# Syringaldehyde

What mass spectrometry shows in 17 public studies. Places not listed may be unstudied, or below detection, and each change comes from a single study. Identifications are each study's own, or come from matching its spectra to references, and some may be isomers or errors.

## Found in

* whole plant (Arabidopsis thaliana)	2 studies
* plant tissue (Amorpha fruticosa)	1 study
* mixed tissues (Ardisia japonica)	1 study
* plant tissue (Arundina graminifolia)	1 study
* several tissues (Callistemon rigidus)	1 study
* multiple tissues (Canna indica)	1 study
* plant tissue (Cinnamomum camphora)	1 study
* plant tissue (Coptis chinensis)	1 study
* mother bulb (Corydalis yanhusuo)	1 study
* son bulb (Corydalis yanhusuo)	1 study
* mixed tissues (Crataegus pinnatifida)	1 study
* plant extract (Cyrtopodium glutiniferum)	1 study
* fruit (Eriobotrya japonica)	1 study
* plant extract (Euphorbiaceae)	1 study
* plant tissue (Forsythia viridissima)	1 study
* plant tissue (Hemerocallis fulva)	1 study
* feces (Homo sapiens)	1 study
* stool (Homo sapiens)	1 study
* jejunum lumen (Homo sapiens)	1 study
* plant tissue (Hypericum longistylum)	1 study
* plant tissue (Ilex latifolia)	1 study
* plant tissue (Indigofera bungeana)	1 study
* plant tissue (Laurus nobilis)	1 study
* plant tissue (Lespedeza thunbergii subsp. formosa)	1 study
* multiple tissues (Liriodendron chinense)	1 study
* plant tissue (Lonicera japonica)	1 study
* several tissues (Michelia maudiae)	1 study
* plant tissue (Ormosia hosiei)	1 study
* mixed tissues (Oryza sativa)	1 study
* fruit (Phoenix dactylifera)	1 study
* plant tissue (Phyllostachys edulis)	1 study
* plant tissue (Platycodon grandiflorus)	1 study
* plant tissue (Portulaca oleracea)	1 study
* fruit (Prunus armeniaca)	1 study
* several tissues (Punica granatum)	1 study
* plant tissue (Quercus aliena)	1 study
* plant tissue (Rosa multiflora)	1 study
* plant tissue (Rostellularia procumbens)	1 study
* mixed tissues (Sagittaria trifolia)	1 study
* plant tissue (Salix chienii)	1 study
* plant tissue (Scutellaria barbata)	1 study
* plant tissue (Selaginella moellendorffii)	1 study
* plant tissue (Solanum nigrum)	1 study
* several tissues (Solidago canadensis)	1 study
* plant tissue (Stachyurus yunnanensis)	1 study
* plant tissue (Stemona japonica)	1 study
* mixed tissues (Syzygium hancei)	1 study
* plant tissue (Triadica sebifera)	1 study
* grain (Triticum aestivum)	1 study
* plant tissue (Wisteria sinensis)	1 study
* sea spray aerosol (microbial community)	1 study
* wood (microbial community)	1 study
* environmental samples (microbial community)	1 study
* feces (microbial community with Homo sapiens)	1 study

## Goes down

* stool of people with primary Clostridioides difficile infection | week 4 vs week 1 after diagnosis | 2.2× (n=36)
* son bulbs of field-grown Corydalis yanhusuo | maturity period vs expansion period | 2.5× (n=3)

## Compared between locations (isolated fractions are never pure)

* Corydalis yanhusuo | son bulb vs mother bulb, expansion period | 4.1× higher (n=3)